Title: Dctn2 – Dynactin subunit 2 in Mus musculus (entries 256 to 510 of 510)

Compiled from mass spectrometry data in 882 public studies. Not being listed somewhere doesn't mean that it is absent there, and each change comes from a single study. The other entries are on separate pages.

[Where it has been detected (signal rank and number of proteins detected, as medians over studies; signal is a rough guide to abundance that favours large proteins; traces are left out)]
- small intestine — rank 1200 of 6000 (2 studies, 900 to 1500)
- Th2 cells — rank 1300 of 7200 (2 studies, 930 to 1700)
- intestinal crypts — rank 970 of 3800 (2 studies, 220 to 1700)
- calvaria — rank 1100 of 4600 (1 study)
- kidney medullary cells — rank 1100 of 4200 (1 study)
- bone marrow — rank 1100 of 4400 (4 studies, 770 to 1700)
- embryonic stem cells — rank 1100 of 4900 (26 studies, middle half 1000 to 1400)
- IMG microglial cells — rank 1400 of 7700 (2 studies, 1200 to 1700)
- N9 microglia — rank 1300 of 6300 (1 study)
- Paneth cells (Mus musculus with Salmonella enterica) — rank 1100 of 4600 (1 study)
- osteoclasts — rank 980 of 3400 (1 study)
- heart endothelial cells — rank 480 of 820 (1 study)
- quadriceps muscle — rank 930 of 3100 (3 studies, 790 to 970)
- activated CD4+ T cells — rank 1100 of 4600 (2 studies, 980 to 1300)
- Paneth cells — rank 1200 of 4600 (1 study)
- KP-1 cells — rank 1000 of 3600 (1 study)
- RAW264.7 cells (Mus musculus with Streptococcus suis) — rank 910 of 2800 (1 study)
- hematopoietic progenitor cells — rank 1400 of 6600 (1 study)
- subcutaneous adipose tissue — rank 1400 of 6200 (2 studies, 1000 to 1700)
- circle of Willis — rank 1100 of 4000 (1 study)
- bone marrow-derived dendritic cells — rank 930 of 2900 (2 studies, 800 to 1100)
- colon (Mus musculus with Citrobacter rodentium) — rank 1200 of 4700 (1 study)
- brown adipose tissue — rank 1100 of 3800 (12 studies, middle half 810 to 1200)
- cardiomyocytes — rank 1100 of 3900 (2 studies, 840 to 1400)
- heart infarct border zone — rank 950 of 2900 (1 study)
- triceps brachii muscle — rank 800 of 2000 (1 study)
- cornea — rank 560 of 1000 (2 studies, 380 to 750)
- trachea — rank 640 of 1300 (1 study)
- EpH4 cells — rank 760 of 1800 (1 study)
- activated T cells — rank 860 of 2300 (1 study)
- colon enterocytes — rank 710 of 1500 (1 study)
- colon crypt stem cells — rank 740 of 1600 (1 study)
- CD4+ T cells — rank 1500 of 6100 (9 studies, middle half 890 to 1800)
- Hoxb8 progenitor cells — rank 1300 of 4800 (1 study)
- skeletal muscle fibers — rank 760 of 1700 (2 studies, 650 to 880)
- Hoxb8-derived neutrophils — rank 1200 of 3900 (1 study)
- spinal cord stem cell cultures — rank 1300 of 4900 (1 study)
- naive CD8+ T cells — rank 1300 of 4700 (2 studies, 57 to 2600)
- E0771 cells — rank 1500 of 6000 (1 study)
- lymph node T cells — rank 1600 of 7000 (1 study)
- marginal zone B cells — rank 1400 of 4900 (1 study)
- Pfa1 embryonic fibroblasts — rank 850 of 1900 (1 study)
- liver — rank 1400 of 4800 (84 studies, middle half 1100 to 1600)
- splenic marginal zone B cells — rank 1400 of 4900 (1 study)
- colon absorptive progenitor cells — rank 790 of 1600 (1 study)
- lung adenocarcinoma cells — rank 1500 of 5500 (1 study)
- MIN6 cells — rank 1500 of 5600 (2 studies, 570 to 2400)
- pulmonary artery smooth muscle cells — rank 940 of 2200 (1 study)
- monocytic MDSCs — rank 860 of 1900 (1 study)
- germinal vesicle oocytes — rank 1200 of 3800 (2 studies, 1100 to 1400)
- naive CD4+ T cells — rank 1300 of 3800 (3 studies, 1200 to 1500)
- blastocyst — rank 1400 of 4400 (3 studies, 1000 to 1900)
- gastruloids — rank 1500 of 5000 (1 study)
- flexor digitorum brevis muscle — rank 850 of 1700 (1 study)
- immortalized macrophages — rank 1200 of 3400 (2 studies)
- kidney abscess (Mus musculus with Staphylococcus aureus) — rank 980 of 2100 (1 study)
- kidney cortex — rank 900 of 1700 (2 studies, 810 to 980)
- gastric epithelial cells — rank 1400 of 4400 (1 study)
- CGR8 cells — rank 1700 of 6000 (1 study)
- tibialis anterior muscle — rank 1000 of 2000 (3 studies, 800 to 1100)
- abscess interface (Mus musculus with Staphylococcus aureus) — rank 1100 of 2200 (1 study)
- colon secretory progenitor cells — rank 780 of 1100 (1 study)
- cerebrospinal fluid — rank 1000 of 1800 (1 study)
- Hoxb8-FL cells — rank 1200 of 2600 (1 study)
- MH22a cells — rank 1900 of 6300 (1 study)
- RIL-175 cells — rank 1000 of 1900 (1 study)
- primary hepatocytes — rank 1700 of 4900 (2 studies, 970 to 2400)
- lineage-negative bone marrow cells — rank 1500 of 4000 (1 study)
- late 2-cell embryo — rank 1800 of 5200 (2 studies, 900 to 2600)
- sperm — rank 1700 of 4600 (2 studies, 1300 to 2000)
- Y1 cells — rank 1400 of 3400 (1 study)
- T-cell blasts — rank 1600 of 4100 (1 study)
- cecal submucosal edema — rank 1100 of 2100 (1 study)
- mammary xenograft tumor (Homo sapiens with Mus musculus) — rank 2200 of 8100 (1 study)
- bone marrow-derived dendritic cells (Mus musculus with Murine coronavirus) — rank 1300 of 2600 (1 study)
- late 1-cell embryo — rank 1800 of 5200 (2 studies, 960 to 2700)
- saliva — rank 1300 of 2700 (1 study)
- LSK hematopoietic stem and progenitor cells — rank 1000 of 1500 (1 study)
- reticulocytes — rank 1200 of 2000 (1 study)
- hepatocytes — rank 1700 of 3900 (5 studies, 250 to 3200)
- thoracic aorta — rank 2500 of 7900 (1 study)
- blood plasma — rank 1400 of 2400 (1 study)
- induced regulatory T cells — rank 1800 of 3800 (1 study)
- hippocampal graft (Homo sapiens with Mus musculus) — rank 2600 of 7600 (1 study)
- fetal liver HSPCs — rank 1900 of 3800 (1 study)
- cancer-associated fibroblasts — rank 2300 of 5500 (1 study)
- synovial fluid — rank 1300 of 2000 (1 study)
- tenocytes — rank 2400 of 6200 (1 study)
- inhibitory forebrain neurons — rank 1900 of 3800 (1 study)

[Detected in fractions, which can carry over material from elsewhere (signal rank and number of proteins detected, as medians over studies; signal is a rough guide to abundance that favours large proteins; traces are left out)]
- cortical neuron neurites, neurites — rank 190 of 4500 (1 study)
- cerebral cortex, synaptic fraction — rank 160 of 1700 (1 study)
- embryonic fibroblasts, chromatin gradient fraction 2 — rank 180 of 1900 (1 study)
- neocortex, 80S ribosomes — rank 200 of 2200 (1 study)
- cortical neurons, membranes — rank 190 of 1900 (1 study)
- triceps brachii muscle, soluble fraction — rank 120 of 720 (1 study)
- macrophages, ribosomes — rank 170 of 1400 (1 study)
- cortical neuron soma, soma — rank 340 of 5800 (1 study)
- striatum, synaptosomes — rank 420 of 7800 (1 study)
- brain, synaptoneurosomes — rank 320 of 4300 (1 study)
- kidney, nuclear extract — rank 410 of 7200 (1 study)
- hippocampus, soluble fraction — rank 190 of 1500 (1 study)
- lung, nuclear extract — rank 430 of 7400 (1 study)
- retina photoreceptor segments, photoreceptor segments — rank 290 of 3000 (1 study)
- retina, membranes — rank 340 of 4200 (1 study)
- cortical neurons, axons — rank 180 of 1100 (1 study)
- brain and spinal cord, myelin — rank 390 of 4400 (1 study)
- spinal cord, insoluble fraction — rank 380 of 3800 (1 study)
- lung, soluble fraction — rank 270 of 1900 (1 study)
- SCLC cells, extracellular vesicles — rank 310 of 2300 (1 study)
- cerebellar neurons, axons — rank 230 of 1100 (1 study)
- lung, insoluble fraction — rank 310 of 2000 (1 study)
- Engelbreth-Holm-Swarm sarcoma, extracellular matrix — rank 290 of 1600 (1 study)
- cerebral cortex, synaptoneurosomes — rank 530 of 5500 (2 studies, 330 to 730)
- cerebral cortex, synaptosomes — rank 590 of 6400 (2 studies, 340 to 840)
- bone marrow, cytoplasm — rank 640 of 7300 (1 study)
- iKras PDAC cells, OOPS organic phase — rank 380 of 2600 (1 study)
- cerebellum, synaptic membranes — rank 410 of 3000 (1 study)
- hippocampus, cytosol — rank 680 of 7800 (1 study)
- synaptosomes — rank 440 of 3000 (1 study)
- skeletal muscle, cytosol — rank 310 of 1500 (1 study)
- inferior colliculus, synaptosome-enriched P2 fraction — rank 550 of 4700 (1 study)
- C2C12 cells, cytoplasm — rank 670 of 6900 (1 study)
- hippocampus, FACS-sorted mossy fiber synaptosomes — rank 400 of 2400 (1 study)
- astrocytes, culture medium — rank 490 of 3400 (1 study)
- striatum synaptosomes, synaptosomes — rank 420 of 2500 (1 study)
- brain, mitochondria — rank 440 of 2700 (2 studies, 440 to 450)
- brain, extracellular vesicles — rank 250 of 870 (1 study)
- hippocampus, P2 membrane fraction — rank 470 of 2900 (1 study)
- primary myoblasts, cytoplasm — rank 540 of 3800 (1 study)
- cerebral cortex, cytosol — rank 800 of 8200 (1 study)
- pancreas, soluble fraction — rank 570 of 4000 (1 study)
- hippocampus, synaptosomes — rank 570 of 3900 (6 studies, 320 to 1000)
- MIN6 cells, culture medium — rank 300 of 1100 (1 study)
- brain, synaptic vesicles — rank 510 of 3100 (1 study)
- MH-S cells, extracellular vesicles — rank 610 of 4300 (1 study)
- embryonic stem cells, nucleus — rank 780 of 6700 (1 study)
- brain microvessels, microvascular fragments — rank 920 of 9100 (1 study)
- fibroblasts, culture medium — rank 430 of 1900 (2 studies, 360 to 490)
- retina outer nuclear layer, outer nuclear layer — rank 560 of 3200 (1 study)
- neocortex, polysomes — rank 460 of 2000 (1 study)
- C2C12 cells, nucleus — rank 790 of 5800 (1 study)
- skeletal muscle, soluble fraction — rank 580 of 3100 (1 study)
- brain, membranes — rank 660 of 3900 (3 studies, 530 to 680)
- reprogrammed hepatocytes, culture medium — rank 440 of 1700 (1 study)
- hippocampus, synaptic membranes — rank 580 of 2900 (1 study)
- bone marrow neutrophils, neutrophil extracellular traps — rank 760 of 4600 (1 study)
- 9091 pancreatic cancer cells, culture medium — rank 590 of 2700 (1 study)
- cancer-associated fibroblasts, culture medium — rank 680 of 3400 (1 study)
- cortical cultures, culture medium — rank 580 of 2500 (1 study)
- brain, synaptosomes — rank 500 of 1800 (1 study)
- heart, membranes — rank 730 of 3800 (2 studies, 710 to 750)
- embryonic fibroblasts, membranes — rank 730 of 3700 (1 study)
- frontal cortex, synaptosomes — rank 670 of 3000 (1 study)
- small intestinal epithelial cells, membranes — rank 990 of 6400 (1 study)
- gonadal white adipocytes, culture medium — rank 1000 of 6900 (1 study)
- brain, nucleus — rank 690 of 3100 (1 study)
- prefrontal cortex, synaptic membranes — rank 690 of 3100 (1 study)
- mesothelial cells, cytosol — rank 830 of 4200 (1 study)
- liver, nuclear extract — rank 1100 of 6500 (1 study)
- tail tendon, soluble fraction — rank 670 of 2500 (1 study)
- hepatic stellate cells, membranes — rank 840 of 3900 (1 study)
- small intestinal epithelial cells, cytosol — rank 960 of 4900 (1 study)
- bone marrow, membranes — rank 1300 of 8500 (1 study)
- pancreatic cancer cells, culture medium — rank 740 of 2800 (1 study)
- cortical cultures, culture medium (Mus musculus with Human alphaherpesvirus 1) — rank 720 of 2600 (1 study)
- bone marrow neutrophils, neutrophil extracellular traps (Mus musculus with SFTS virus) — rank 920 of 4200 (1 study)
- primary hepatocytes, culture medium — rank 760 of 2900 (1 study)
- embryonic stem cells, cytosol — rank 870 of 3300 (1 study)
- liver, cytoplasm — rank 1200 of 6600 (1 study)
- GT1-7 cells, light organelle pellet — rank 930 of 3500 (1 study)
- dermal microvascular endothelial cells, extracellular vesicles — rank 900 of 3300 (1 study)
- pluripotent stem cells, chromatin — rank 1200 of 5600 (1 study)
- hepatic stellate cells, cytosol — rank 880 of 3100 (1 study)
- liver, post-nuclear supernatant — rank 990 of 3800 (1 study)
- brain endothelial cells, extracellular vesicles — rank 1100 of 4900 (1 study)
- J774 macrophages, light membranes — rank 890 of 3100 (1 study)
- epiblast stem cells, chromatin — rank 1000 of 4000 (1 study)
- GT1-7 cells, mitochondria — rank 990 of 3400 (1 study)
- stem cells, chromatin — rank 1100 of 4300 (1 study)
- mesothelial cells, membranes — rank 1700 of 6000 (1 study)

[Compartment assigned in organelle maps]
- cytosol — RAW264.7 cells
- cytoplasm — liver

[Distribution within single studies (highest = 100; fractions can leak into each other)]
- brain 100, kidney 47, liver 34
- late 2-cell embryo 100, MII oocytes 97, late 1-cell embryo 93, 4-cell embryo 92, down to blastocyst 45
- cultured microglia 100, microglia 44, BV-2 cells 34
- brain 100, kidney 52, liver 36
- brain 100, heart 76, subcutaneous white adipose tissue 70, kidney 67, down to spleen 14
- fractions of 4T1 cells: 2800 g pellet 100, large extracellular vesicles 76, blebbisomes 44, small extracellular vesicles 19, down to motile vesicles 11

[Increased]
- 96 h vs 0 h [mouse embryonic stem cell-derived gastruloids]: 1.6-fold (n=3)
- 120 h vs 0 h [mouse embryonic stem cell-derived gastruloids]: 1.7-fold (n=3)
- differentiated enterocyte-like state (Wnt inhibition with IWP-2) vs crypt-like state (Wnt stimulation with CHIR99021) [mini-gut organoids grown from mouse Lgr5+ intestinal stem cells in Matrigel]: 1.7-fold (n=3)
- differentiated (Wnt inhibition, IWP-2) vs crypt-like (Wnt stimulation, CHIR99021) [mini-gut organoids grown in Matrigel from mouse Lgr5+ intestinal stem cells]: 1.7-fold (n=3)
- hepatocyte Tsc1 knockout with RagA GTP vs wild type [livers of adult female mice after 24 h fasting]: 1.5-fold (n=4)
- hepatocyte-specific Atg7 knockout vs control [cytoplasmic fraction of livers from 3-month-old C57BL/6 mice]: 1.6-fold
- hepatocyte Atg7 knockout with p62 S351A vs control [cytoplasmic fraction of livers from 3-month-old C57BL/6 mice]: 1.5-fold
- lorlatinib vs DMSO [mouse lung tumor-derived cells expressing Eml4-Alk variant 1]: 7.8-fold (n=4)
- lorlatinib vs DMSO [mouse lung tumor-derived cells expressing Eml4-Alk variant 3]: 6.2-fold (n=4)
- IL-4 vs untreated [cultured primary mouse mast cells]: 1.6-fold (n=4)
- 4F mini-oocytes (day 21) vs in vivo fully grown oocytes [oocyte-like cells (mini-oocytes) induced in culture from mouse embryonic stem cells vs fully grown oocytes collected from ovaries of mice]: 2-fold (n=3)
- 8F mini-oocytes (day 21) vs in vivo fully grown oocytes [oocyte-like cells (mini-oocytes) induced in culture from mouse embryonic stem cells vs fully grown oocytes collected from ovaries of mice]: 2-fold (n=3)
- IFN-γ activation vs resting [phagosomes isolated from RAW264.7 mouse macrophages]: 2.6-fold (n=3)
- smooth muscle-specific LRP1 knockout vs wild type [superior mesenteric artery of 14-week-old mice]: 4.6-fold (n=4)

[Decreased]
- anti-CD40 + IL-4 (40 h) vs naive [B cells purified from lymph nodes of adult C57BL/6 mice]: 1.8-fold (n=3)
- anti-IgM + anti-CD40 (40 h) vs naive [B cells purified from lymph nodes of adult C57BL/6 mice]: 1.6-fold (n=3)
- anti-IgM + anti-CD40 + IL-4 (40 h) vs naive [B cells purified from lymph nodes of adult C57BL/6 mice]: 1.6-fold (n=3)
- anti-IgM + IL-4 (40 h) vs naive [B cells purified from lymph nodes of adult C57BL/6 mice]: 1.8-fold (n=3)
- CD3/CD28 stimulation for 48 h vs not stimulated, Foxk1 knockout [CD8+ T cells from wild-type mice]: 1.8-fold (n=4)
- wild-type C. rodentium-attached cells (6 dpi) vs uninfected [EpCAM+ colonic epithelial cells sorted from distal colon of C57BL/6 mice]: 1.4-fold (n=3)
- CRM12 C. rodentium-attached cells (6 dpi) vs uninfected [EpCAM+ colonic epithelial cells sorted from distal colon of C57BL/6 mice]: 1.4-fold (n=3)
- Dmxl1 and Dmxl2 double knockout vs control sgRNA [conditioned Opti-MEM medium (secretome) of doxycycline-induced Cas9 mouse embryonic fibroblasts]: 3-fold (n=5)
- RAPIDASH eluate vs sucrose cushion pellet [ribosome-associated proteins enriched by RAPIDASH from mouse E14 embryonic stem cells vs ribosome-containing sucrose cushion pellet from mouse E14 embryonic stem cells]: 1.7-fold (n=3)
- day 21 vs day 7 of osteogenic differentiation [matrix vesicles isolated from extracellular matrix of MC3T3-E1 mouse osteoblast cultures]: 1.4-fold (n=3)
- osmotic stress (sucrose 450 mosm/L, 24 h) vs control medium, both mock transfected [mouse embryonic fibroblast (MEF) cells]: 2-fold (n=5)
- osmotic stress (sucrose 450 mosm/L, 24 h) vs control medium, both Bpgm knockdown [mouse embryonic fibroblast (MEF) cells]: 1.6-fold (n=5)
- cerulein-induced acute pancreatitis vs sham [pancreas of mice]: 1.5-fold (n=6)
- 24 h 2D culture of primary hepatocytes vs whole liver [primary hepatocytes isolated from liver of adult male C57BL/6NTac mice and 2D-cultured vs liver of adult male C57BL/6NTac mice]: 7-fold (n=8)
- Maea conditional knockout vs wild type [sorted blood reticulocytes of mice]: 1.5-fold (n=3)
- Ube2h conditional knockout (Vav1-Cre) vs wild type [sorted blood reticulocytes of mice]: 1.3-fold (n=3)
- NHWD870 (4 mg/kg, 3 weeks) vs untreated [testis of six-week-old male C57 mice]: 1.3-fold (n=3)

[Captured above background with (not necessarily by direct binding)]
- TH-Cre;Rosa26-TurboID biotinylated-protein pull-down vs wild-type without TurboID [streptavidin pull-downs from brainstem of adult mice]: 3.8-fold (n=3)
- anti-Menin pull-down vs control IgG pull-down [cerebral cortex of E18.5 mouse embryos]: 4-fold (n=2)
- Aldh1l1-TurboID astrocyte pull-down vs no-TurboID control pull-down [streptavidin pull-downs from cortex of adult mice]: 2.1-fold (n=5)
- BMAL1 pull-down vs IgG, nucleoplasmic fraction at ZT8 [pull-downs from nucleoplasmic fractions of livers of wild-type mice vs pull-downs from pooled nucleoplasmic and nucleolar fractions of livers of wild-type mice]: 20-fold (n=4)
- BMAL1 pull-down vs IgG, nucleolar fraction at ZT8 [pull-downs from nucleolar fractions of livers of wild-type mice vs pull-downs from pooled nucleoplasmic and nucleolar fractions of livers of wild-type mice]: 7.3-fold (n=4)
- APEX2 labeling vs APEX2-negative control [streptavidin pull-downs from medial forebrain bundle of adult mice with APEX2 expressed in dopaminergic neurons]: 2.8-fold (n=4)
- Advillin-Cre TurboID vs Cre-negative control, both given biotin water [streptavidin pull-downs from plantar paw skin of adult mice fed biotin water]: 4.2-fold (n=9)
- R3 peptide pull-down vs A3 control peptide pull-down [pull-downs with biotinylated peptides from sciatic nerve axoplasm of mice]: 18-fold (n=3)
- R4 peptide pull-down vs N4 control peptide pull-down [pull-downs with biotinylated peptides from sciatic nerve axoplasm of mice]: 5.4-fold (n=3)
- KLF5 antibody pull-down vs IgG control [anti-KLF5 and control IgG immunoprecipitations from mouse trophoblast stem cells]: quantified only in TSC KLF5 (n=3)

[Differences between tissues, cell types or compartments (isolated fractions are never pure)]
- MoVes vs large EVs [extracellular vesicles from mouse 4T1 breast cancer cells]: 7.6-fold lower (n=3)
- brain capillary fraction vs whole brain lysate [Mus musculus]: 2.5-fold lower (n=4)
- isolated brain endothelial cells vs full brain tissue [Mus musculus]: 1.7-fold lower (n=4)
- crypt region (Paneth cell-enriched) vs smooth muscle [laser-capture microdissected regions of mouse small intestine]: 22-fold lower (n=3)
- kidney vs brain [Mus musculus]: 2.2-fold lower (n=2)
- kidney vs brain [Mus musculus]: 2-fold lower (n=2)
- kidney vs liver, ZT4 [Mus musculus nuclear extract]: 2.9-fold higher (n=3)
- kidney vs liver, ZT7 [Mus musculus nuclear extract]: 2.2-fold higher (n=3)
- liver vs brain [Mus musculus]: 2.9-fold lower (n=2)
- liver vs brain [Mus musculus]: 2.8-fold lower (n=2)
- lung vs liver, ZT7 [Mus musculus nuclear extract]: 2.4-fold higher (n=3)
- lung vs liver, ZT10 [Mus musculus nuclear extract]: 3-fold higher (n=3)
- nucleus vs cytosol [mouse neural stem cells]: 1.6-fold lower (n=4)
- outer nuclear layer vs photoreceptor segments, in control mice [Mus musculus]: 2.4-fold lower (n=6)
- TIS vs parental cell lysate [Mus musculus T-cell blasts]: 5-fold lower (n=3)
- exosomes vs parental cell lysate [Mus musculus T-cell blasts]: 3.7-fold lower (n=3)
- TIS vs parental cell lysate [Mus musculus T-cell blasts]: 2.9-fold lower (n=3)

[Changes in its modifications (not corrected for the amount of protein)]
- S300 phosphorylation (Q99KJ8): high KCl (56 mM, 5 min) vs low KCl (5.6 mM, 5 min) [cultured hippocampal neurons from mouse embryos (DIV21)]: 1.8-fold higher (n=4)
- S300 phosphorylation (Q99KJ8): pilocarpine-induced status epilepticus vs mock treatment, both 4 h after, diazepam given to both [hippocampus of adult male C57BL/6N mice]: 1.7-fold higher (n=4)
- S300 phosphorylation (Q99KJ8): pilocarpine-induced status epilepticus vs mock treatment, both 24 h after, diazepam given to both [hippocampus of adult male C57BL/6N mice]: 1.4-fold higher (n=4)
- S392 phosphorylation (Q99KJ8): pilocarpine-induced status epilepticus vs mock treatment, both 4 h after, diazepam given to both [hippocampus of adult male C57BL/6N mice]: 1.4-fold higher (n=4)
- S83 phosphorylation (Q99KJ8): human ULK1 re-expression vs vector control, both starved in HBSS [ULK1/ULK2 double knockout mouse embryonic fibroblasts]: 2-fold higher (n=5)
- S83 phosphorylation (Q99KJ8): pilocarpine-induced status epilepticus vs mock treatment, both 24 h after, diazepam given to both [hippocampus of adult male C57BL/6N mice]: 1.6-fold higher (n=4)
- T129 phosphorylation (Q99KJ8): high KCl (56 mM, 5 min) vs low KCl (5.6 mM, 5 min) [cultured hippocampal neurons from mouse embryos (DIV21)]: 1.5-fold higher (n=4)
- Y314 phosphotyrosine (Q99KJ8): Fgfr2 lacking exon 18 vs full-length Fgfr2 [mouse NMuMG mammary epithelial cells stably expressing the indicated construct]: 1.8-fold lower (n=3)
- Y6 phosphotyrosine (Q99KJ8): Fgfr2 lacking exon 18 vs full-length Fgfr2 [mouse NMuMG mammary epithelial cells stably expressing the indicated construct]: 1.7-fold higher (n=3)